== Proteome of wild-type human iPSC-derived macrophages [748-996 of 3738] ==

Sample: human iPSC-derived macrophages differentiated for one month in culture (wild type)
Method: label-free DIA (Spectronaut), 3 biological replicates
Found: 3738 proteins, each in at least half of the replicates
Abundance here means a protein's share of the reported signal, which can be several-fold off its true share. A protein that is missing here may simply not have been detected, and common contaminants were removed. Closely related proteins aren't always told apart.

{"rank": 748, "gene": "KCNAB2", "amount (%)": 0.025}
{"rank": 749, "gene": "USP5", "amount (%)": 0.024}
{"rank": 750, "gene": "AP2A1", "amount (%)": 0.024}
{"rank": 751, "gene": "RAB22A", "amount (%)": 0.024}
{"rank": 752, "gene": "GLRX3", "amount (%)": 0.024}
{"rank": 753, "gene": "TMSB10", "amount (%)": 0.024}
{"rank": 754, "gene": "TOM1", "amount (%)": 0.024}
{"rank": 755, "gene": "APEX1", "amount (%)": 0.024}
{"rank": 756, "gene": "ACSF2", "amount (%)": 0.024}
{"rank": 757, "gene": "TMCO1", "amount (%)": 0.024}
{"rank": 758, "gene": "PLXDC2", "amount (%)": 0.024}
{"rank": 759, "gene": "IVD", "amount (%)": 0.024}
{"rank": 760, "gene": "PLCB2", "amount (%)": 0.024}
{"rank": 761, "gene": "ARRB1", "amount (%)": 0.024}
{"rank": 762, "gene": "P2RX4", "amount (%)": 0.024}
{"rank": 763, "gene": "RAB14", "amount (%)": 0.024}
{"rank": 764, "gene": "CYB5R3", "amount (%)": 0.024}
{"rank": 765, "gene": "FKBP15", "amount (%)": 0.024}
{"rank": 766, "gene": "AP1M1", "amount (%)": 0.024}
{"rank": 767, "gene": "SDSL", "amount (%)": 0.024}
{"rank": 768, "gene": "DDX5", "amount (%)": 0.024}
{"rank": 769, "gene": "ADH5", "amount (%)": 0.024}
{"rank": 770, "gene": "CHMP4B", "amount (%)": 0.024}
{"rank": 771, "gene": "SUB1", "amount (%)": 0.024}
{"rank": 772, "gene": "DIABLO", "amount (%)": 0.024}
{"rank": 773, "gene": "SURF4", "amount (%)": 0.024}
{"rank": 774, "gene": "TNPO1", "amount (%)": 0.024}
{"rank": 775, "gene": "PSEN1", "amount (%)": 0.024}
{"rank": 776, "gene": "ILK", "amount (%)": 0.024}
{"rank": 777, "gene": "CYB5B", "amount (%)": 0.023}
{"rank": 778, "gene": "WIPF1", "amount (%)": 0.023}
{"rank": 779, "gene": "TMED5", "amount (%)": 0.023}
{"rank": 780, "gene": "UGGT1", "amount (%)": 0.023}
{"rank": 781, "gene": "PSMC3", "amount (%)": 0.023}
{"rank": 782, "gene": "SSBP1", "amount (%)": 0.023}
{"rank": 783, "gene": "YARS1", "amount (%)": 0.023}
{"rank": 784, "gene": "CDK5", "amount (%)": 0.023}
{"rank": 785, "gene": "RALY", "amount (%)": 0.023}
{"rank": 786, "gene": "BANF1", "amount (%)": 0.023}
{"rank": 787, "gene": "PC", "amount (%)": 0.023}
{"rank": 788, "gene": "TOLLIP", "amount (%)": 0.023}
{"rank": 789, "gene": "NIT1", "amount (%)": 0.023}
{"rank": 790, "gene": "NPL", "amount (%)": 0.023}
{"rank": 791, "gene": "PACSIN2", "amount (%)": 0.023}
{"rank": 792, "gene": "LRP1", "amount (%)": 0.023}
{"rank": 793, "gene": "PARVG", "amount (%)": 0.023}
{"rank": 794, "gene": "RPL30", "amount (%)": 0.023}
{"rank": 795, "gene": "PSMA5", "amount (%)": 0.023}
{"rank": 796, "gene": "HARS1", "amount (%)": 0.023}
{"rank": 797, "gene": "VPS29", "amount (%)": 0.023}
{"rank": 798, "gene": "PSMD2", "amount (%)": 0.023}
{"rank": 799, "gene": "EIF5", "amount (%)": 0.023}
{"rank": 800, "gene": "KIAA0930", "amount (%)": 0.023}
{"rank": 801, "gene": "CD68", "amount (%)": 0.023}
{"rank": 802, "gene": "SLC25A25", "amount (%)": 0.023}
{"rank": 803, "gene": "EML4", "amount (%)": 0.023}
{"rank": 804, "gene": "RAB10", "amount (%)": 0.023}
{"rank": 805, "gene": "ARHGAP1", "amount (%)": 0.023}
{"rank": 806, "gene": "C1QBP", "amount (%)": 0.023}
{"rank": 807, "gene": "SNX5", "amount (%)": 0.022}
{"rank": 808, "gene": "OLA1", "amount (%)": 0.022}
{"rank": 809, "gene": "NDUFS1", "amount (%)": 0.022}
{"rank": 810, "gene": "FABP4", "amount (%)": 0.022}
{"rank": 811, "gene": "BID", "amount (%)": 0.022}
{"rank": 812, "gene": "PA2G4", "amount (%)": 0.022}
{"rank": 813, "gene": "NPM1", "amount (%)": 0.022}
{"rank": 814, "gene": "EIF6", "amount (%)": 0.022}
{"rank": 815, "gene": "SET", "amount (%)": 0.022}
{"rank": 816, "gene": "SLC25A20", "amount (%)": 0.022}
{"rank": 817, "gene": "M6PR", "amount (%)": 0.022}
{"rank": 818, "gene": "FAH", "amount (%)": 0.022}
{"rank": 819, "gene": "TM9SF3", "amount (%)": 0.022}
{"rank": 820, "gene": "GNB4", "amount (%)": 0.022}
{"rank": 821, "gene": "DARS2", "amount (%)": 0.022}
{"rank": 822, "gene": "PRAM1", "amount (%)": 0.022}
{"rank": 823, "gene": "VPS4B", "amount (%)": 0.022}
{"rank": 824, "gene": "XRCC5", "amount (%)": 0.022}
{"rank": 825, "gene": "DBNL", "amount (%)": 0.022}
{"rank": 826, "gene": "GET3", "amount (%)": 0.022}
{"rank": 827, "gene": "PRKAR1A", "amount (%)": 0.022}
{"rank": 828, "gene": "PTMS", "amount (%)": 0.022}
{"rank": 829, "gene": "CTSL", "amount (%)": 0.022}
{"rank": 830, "gene": "CTSA", "amount (%)": 0.022}
{"rank": 831, "gene": "TRAPPC3", "amount (%)": 0.022}
{"rank": 832, "gene": "HNRNPD", "amount (%)": 0.022}
{"rank": 833, "gene": "SEPTIN11", "amount (%)": 0.021}
{"rank": 834, "gene": "SACM1L", "amount (%)": 0.021}
{"rank": 835, "gene": "AP2M1", "amount (%)": 0.021}
{"rank": 836, "gene": "DPP3", "amount (%)": 0.021}
{"rank": 837, "gene": "SLC27A3", "amount (%)": 0.021}
{"rank": 838, "gene": "SPCS2", "amount (%)": 0.021}
{"rank": 839, "gene": "RAB21", "amount (%)": 0.021}
{"rank": 840, "gene": "MAPRE1", "amount (%)": 0.021}
{"rank": 841, "gene": "CAND1", "amount (%)": 0.021}
{"rank": 842, "gene": "ATP1B1", "amount (%)": 0.021}
{"rank": 843, "gene": "PLOD3", "amount (%)": 0.021}
{"rank": 844, "gene": "ACTN4", "amount (%)": 0.021}
{"rank": 845, "gene": "CLIC4", "amount (%)": 0.021}
{"rank": 846, "gene": "PSMD3", "amount (%)": 0.021}
{"rank": 847, "gene": "WDFY4", "amount (%)": 0.021}
{"rank": 848, "gene": "RENBP", "amount (%)": 0.021}
{"rank": 849, "gene": "STRBP", "amount (%)": 0.021}
{"rank": 850, "gene": "NCF4", "amount (%)": 0.021}
{"rank": 851, "gene": "PNP", "amount (%)": 0.021}
{"rank": 852, "gene": "HNRNPA3", "amount (%)": 0.021}
{"rank": 853, "gene": "MTDH", "amount (%)": 0.021}
{"rank": 854, "gene": "BDH1", "amount (%)": 0.021}
{"rank": 855, "gene": "ME1", "amount (%)": 0.02}
{"rank": 856, "gene": "RPS29", "amount (%)": 0.02}
{"rank": 857, "gene": "TXNRD1", "amount (%)": 0.02}
{"rank": 858, "gene": "ATAD3A", "amount (%)": 0.02}
{"rank": 859, "gene": "UQCRH", "amount (%)": 0.02}
{"rank": 860, "gene": "SNRPB/SNRPN", "amount (%)": 0.02}
{"rank": 861, "gene": "DHRS4", "amount (%)": 0.02}
{"rank": 862, "gene": "TIGAR", "amount (%)": 0.02}
{"rank": 863, "gene": "DUSP3", "amount (%)": 0.02}
{"rank": 864, "gene": "SCPEP1", "amount (%)": 0.02}
{"rank": 865, "gene": "TMEM43", "amount (%)": 0.02}
{"rank": 866, "gene": "SNRPGP15/SNRPG", "amount (%)": 0.02}
{"rank": 867, "gene": "HPGDS", "amount (%)": 0.02}
{"rank": 868, "gene": "TBCA", "amount (%)": 0.02}
{"rank": 869, "gene": "ACSL3", "amount (%)": 0.02}
{"rank": 870, "gene": "HIBADH", "amount (%)": 0.02}
{"rank": 871, "gene": "PABPC4", "amount (%)": 0.02}
{"rank": 872, "gene": "ATG7", "amount (%)": 0.02}
{"rank": 873, "gene": "ADGRE5", "amount (%)": 0.02}
{"rank": 874, "gene": "COPZ1", "amount (%)": 0.02}
{"rank": 875, "gene": "YKT6", "amount (%)": 0.02}
{"rank": 876, "gene": "UFM1", "amount (%)": 0.02}
{"rank": 877, "gene": "IGF2BP3", "amount (%)": 0.02}
{"rank": 878, "gene": "CHI3L1", "amount (%)": 0.02}
{"rank": 879, "gene": "ILF3", "amount (%)": 0.02}
{"rank": 880, "gene": "FTL", "amount (%)": 0.02}
{"rank": 881, "gene": "PCBD1", "amount (%)": 0.02}
{"rank": 882, "gene": "DNASE2", "amount (%)": 0.02}
{"rank": 883, "gene": "ACSL4", "amount (%)": 0.02}
{"rank": 884, "gene": "RTCA", "amount (%)": 0.02}
{"rank": 885, "gene": "DERL1", "amount (%)": 0.02}
{"rank": 886, "gene": "PRKACB", "amount (%)": 0.02}
{"rank": 887, "gene": "SEC23A", "amount (%)": 0.02}
{"rank": 888, "gene": "GNG5", "amount (%)": 0.02}
{"rank": 889, "gene": "SFPQ", "amount (%)": 0.02}
{"rank": 890, "gene": "PSMD13", "amount (%)": 0.02}
{"rank": 891, "gene": "ECHS1", "amount (%)": 0.019}
{"rank": 892, "gene": "LAMTOR5", "amount (%)": 0.019}
{"rank": 893, "gene": "NUDT5", "amount (%)": 0.019}
{"rank": 894, "gene": "ARAP1", "amount (%)": 0.019}
{"rank": 895, "gene": "NDUFA13", "amount (%)": 0.019}
{"rank": 896, "gene": "EIF4H", "amount (%)": 0.019}
{"rank": 897, "gene": "HCK", "amount (%)": 0.019}
{"rank": 898, "gene": "MESD", "amount (%)": 0.019}
{"rank": 899, "gene": "B2M", "amount (%)": 0.019}
{"rank": 900, "gene": "TMX1", "amount (%)": 0.019}
{"rank": 901, "gene": "MAGEA4", "amount (%)": 0.019}
{"rank": 902, "gene": "ACP1", "amount (%)": 0.019}
{"rank": 903, "gene": "DNPH1", "amount (%)": 0.019}
{"rank": 904, "gene": "RPL11", "amount (%)": 0.019}
{"rank": 905, "gene": "LETM1", "amount (%)": 0.019}
{"rank": 906, "gene": "CAB39L", "amount (%)": 0.019}
{"rank": 907, "gene": "PCYOX1", "amount (%)": 0.019}
{"rank": 908, "gene": "SNX6", "amount (%)": 0.019}
{"rank": 909, "gene": "ANXA7", "amount (%)": 0.019}
{"rank": 910, "gene": "ILF2", "amount (%)": 0.019}
{"rank": 911, "gene": "TMT1A", "amount (%)": 0.019}
{"rank": 912, "gene": "EHD4", "amount (%)": 0.019}
{"rank": 913, "gene": "ECI1", "amount (%)": 0.019}
{"rank": 914, "gene": "PTPRC", "amount (%)": 0.019}
{"rank": 915, "gene": "OTUB1", "amount (%)": 0.019}
{"rank": 916, "gene": "GLO1", "amount (%)": 0.019}
{"rank": 917, "gene": "DYNLL1", "amount (%)": 0.019}
{"rank": 918, "gene": "CLCN7", "amount (%)": 0.019}
{"rank": 919, "gene": "SPNS1", "amount (%)": 0.019}
{"rank": 920, "gene": "UFL1", "amount (%)": 0.019}
{"rank": 921, "gene": "CRMP1", "amount (%)": 0.019}
{"rank": 922, "gene": "AHCYL1", "amount (%)": 0.019}
{"rank": 923, "gene": "YWHAQ", "amount (%)": 0.019}
{"rank": 924, "gene": "PSMB4", "amount (%)": 0.019}
{"rank": 925, "gene": "CACYBP", "amount (%)": 0.019}
{"rank": 926, "gene": "SUCLG1", "amount (%)": 0.019}
{"rank": 927, "gene": "GGCT", "amount (%)": 0.019}
{"rank": 928, "gene": "TOR1AIP1", "amount (%)": 0.019}
{"rank": 929, "gene": "SH3BP1", "amount (%)": 0.018}
{"rank": 930, "gene": "VARS1", "amount (%)": 0.018}
{"rank": 931, "gene": "EIF3B", "amount (%)": 0.018}
{"rank": 932, "gene": "MAP1S", "amount (%)": 0.018}
{"rank": 933, "gene": "COX7C", "amount (%)": 0.018}
{"rank": 934, "gene": "DDX17", "amount (%)": 0.018}
{"rank": 935, "gene": "NUCB1", "amount (%)": 0.018}
{"rank": 936, "gene": "EIF3C", "amount (%)": 0.018}
{"rank": 937, "gene": "STT3B", "amount (%)": 0.018}
{"rank": 938, "gene": "TRAP1", "amount (%)": 0.018}
{"rank": 939, "gene": "LSM3", "amount (%)": 0.018}
{"rank": 940, "gene": "H6PD", "amount (%)": 0.018}
{"rank": 941, "gene": "EPRS1", "amount (%)": 0.018}
{"rank": 942, "gene": "MYO1E", "amount (%)": 0.018}
{"rank": 943, "gene": "PSMD11", "amount (%)": 0.018}
{"rank": 944, "gene": "RPS14", "amount (%)": 0.018}
{"rank": 945, "gene": "NAP1L4", "amount (%)": 0.018}
{"rank": 946, "gene": "PLA2G15", "amount (%)": 0.018}
{"rank": 947, "gene": "PCBP1", "amount (%)": 0.018}
{"rank": 948, "gene": "RPL5", "amount (%)": 0.018}
{"rank": 949, "gene": "CDC37", "amount (%)": 0.018}
{"rank": 950, "gene": "ECHDC1", "amount (%)": 0.018}
{"rank": 951, "gene": "LNPK", "amount (%)": 0.018}
{"rank": 952, "gene": "EIF3E", "amount (%)": 0.018}
{"rank": 953, "gene": "UAP1L1", "amount (%)": 0.018}
{"rank": 954, "gene": "H2AC21", "amount (%)": 0.018}
{"rank": 955, "gene": "NDUFB10", "amount (%)": 0.018}
{"rank": 956, "gene": "ERGIC1", "amount (%)": 0.018}
{"rank": 957, "gene": "ARHGDIB", "amount (%)": 0.018}
{"rank": 958, "gene": "RPL10", "amount (%)": 0.018}
{"rank": 959, "gene": "PRKAR2A", "amount (%)": 0.018}
{"rank": 960, "gene": "SPCS3", "amount (%)": 0.018}
{"rank": 961, "gene": "RBMX", "amount (%)": 0.018}
{"rank": 962, "gene": "HSD17B10", "amount (%)": 0.018}
{"rank": 963, "gene": "PDLIM4", "amount (%)": 0.018}
{"rank": 964, "gene": "NDUFS2", "amount (%)": 0.018}
{"rank": 965, "gene": "ACTR1B", "amount (%)": 0.018}
{"rank": 966, "gene": "ETF1", "amount (%)": 0.018}
{"rank": 967, "gene": "VAC14", "amount (%)": 0.018}
{"rank": 968, "gene": "HLA-A", "amount (%)": 0.018}
{"rank": 969, "gene": "PRPS1", "amount (%)": 0.018}
{"rank": 970, "gene": "HSD17B12", "amount (%)": 0.018}
{"rank": 971, "gene": "PGRMC2", "amount (%)": 0.018}
{"rank": 972, "gene": "TMED9", "amount (%)": 0.018}
{"rank": 973, "gene": "HK2", "amount (%)": 0.018}
{"rank": 974, "gene": "DNM1L", "amount (%)": 0.018}
{"rank": 975, "gene": "SLC25A1", "amount (%)": 0.017}
{"rank": 976, "gene": "SARS1", "amount (%)": 0.017}
{"rank": 977, "gene": "RPL36AL", "amount (%)": 0.017}
{"rank": 978, "gene": "GALE", "amount (%)": 0.017}
{"rank": 979, "gene": "RPL37A", "amount (%)": 0.017}
{"rank": 980, "gene": "PTGS1", "amount (%)": 0.017}
{"rank": 981, "gene": "MAP4K4", "amount (%)": 0.017}
{"rank": 982, "gene": "PDCD6", "amount (%)": 0.017}
{"rank": 983, "gene": "TAPBP", "amount (%)": 0.017}
{"rank": 984, "gene": "TMEM63A", "amount (%)": 0.017}
{"rank": 985, "gene": "SMC1A", "amount (%)": 0.017}
{"rank": 986, "gene": "ALDH16A1", "amount (%)": 0.017}
{"rank": 987, "gene": "ATP5PF", "amount (%)": 0.017}
{"rank": 988, "gene": "ELOB", "amount (%)": 0.017}
{"rank": 989, "gene": "ATP13A1", "amount (%)": 0.017}
{"rank": 990, "gene": "EVI2B", "amount (%)": 0.017}
{"rank": 991, "gene": "SRC", "amount (%)": 0.017}
{"rank": 992, "gene": "HNRNPL", "amount (%)": 0.017}
{"rank": 993, "gene": "TIMM8A", "amount (%)": 0.017}
{"rank": 994, "gene": "NDUFB4", "amount (%)": 0.017}
{"rank": 995, "gene": "PSMC1", "amount (%)": 0.017}
{"rank": 996, "gene": "PMPCB", "amount (%)": 0.017}